## Enolpyruvic acid

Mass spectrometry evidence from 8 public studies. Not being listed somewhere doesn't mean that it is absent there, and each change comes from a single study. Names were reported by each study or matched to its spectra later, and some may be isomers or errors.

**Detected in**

* whole body (Drosophila melanogaster); 1 study
* head (Drosophila melanogaster); 1 study
* juvenile (Metacarcinus magister); 1 study
* kidney (Mus musculus); 1 study
* bone marrow-derived macrophages (Mus musculus); 1 study
* cecal contents (Mus musculus with Clostridium sporogenes); 1 study
* feces (Mus musculus with Clostridium sporogenes); 1 study
* blood serum (Mus musculus); 1 study
* urine (Mus musculus); 1 study
* cecal contents (Mus musculus with Bacteroides thetaiotaomicron with Clostridium sporogenes with Escherichia coli); 1 study
* cecal contents (Mus musculus with Bacteroides thetaiotaomicron with Clostridium sporogenes with Escherichia coli with Clostridioides difficile); 1 study
* whole plant (Oryza sativa); 1 study

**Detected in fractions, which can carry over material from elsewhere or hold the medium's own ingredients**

* cultured cells, culture medium (Escherichia coli); 1 study